## Metabolites identified in pooled tissues of the coral tree Erythrina variegata

Erythrina variegata, the Indian coral tree, is a leguminous tree. Several of its tissues were combined and analysed by liquid chromatography with tandem mass spectrometry, and compounds were named by matching fragment spectra to reference libraries. The genus is known for prenylated isoflavonoids and pterocarpans and for Erythrina alkaloids, which are built from benzylisoquinoline precursors such as norreticuline.

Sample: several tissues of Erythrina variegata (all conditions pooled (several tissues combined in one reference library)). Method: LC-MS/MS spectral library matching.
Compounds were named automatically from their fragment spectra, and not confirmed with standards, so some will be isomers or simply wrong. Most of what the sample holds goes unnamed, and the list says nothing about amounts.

1-[2,4,6-Trihydroxy-3,5-bis(glucopyranosyl)phenyl]-3-phenyl-1-propanone
1-Methoxyphaseollidin
2-Isopropylmalic acid
4-Oxododecanedioic acid
5'-Methylthioadenosine
7-Hydroxyflavanone
Arginine
Aspartic acid
Azelaic acid
Caffeoylputrescine
Choline
Citric acid
Coumaroylagmatine
Dehydroascorbic acid
Dihydrooroxylin A
Dopamine
Feruloylputrescine
Glutamic acid
Guanosine
Hypaphorine
Isoscoparin
Jasmonic acid
Malic acid
N-Acetylphenylalanine
N-Acetyltryptophan
N-Formylkynurenine
N6-Threonylcarbamoyladenosine
Nicotinamide riboside
Odoratin
Pantothenic acid
Phenylacetylaspartic acid
Phenylacetylglutamic acid
Phenylalanine
Phosphocholine
Pinocembrin
Reticuline
Riboflavin
Sakuranetin
Salsoline
Sebacic acid
Sinapic acid
Tetrahydropapaveroline
Threonic acid
Tryptophan
Vestitol
Vicenin 2

Legume-type phenolics are well represented, including the prenylated pterocarpan 1-methoxyphaseollidin, the isoflavan vestitol, the flavanones pinocembrin and sakuranetin, and flavone C-glycosides such as vicenin 2 and isoscoparin. Hypaphorine, a tryptophan betaine long known from Erythrina seeds, and the benzylisoquinoline reticuline fit the genus, alongside hydroxycinnamoyl amines such as caffeoylputrescine, feruloylputrescine and coumaroylagmatine. Each name comes from a single spectral match, so individual identifications, especially among isomeric flavonoids and isoquinolines, should be treated as tentative.